== Biotin--protein ligase 1, chloroplastic (HCS1), Arabidopsis thaliana ==

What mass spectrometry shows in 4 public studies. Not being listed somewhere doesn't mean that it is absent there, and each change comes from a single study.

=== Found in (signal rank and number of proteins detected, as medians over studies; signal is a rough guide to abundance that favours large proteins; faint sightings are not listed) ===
- seed: rank 4600 of 7800 (1 study)
- root: rank 4800 of 7100 (2 studies, 4400 to 5100)

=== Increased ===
- nitrogen starvation vs control with nitrogen, in atg7 knockout, in Arabidopsis thaliana plants: 2.5x (n=4)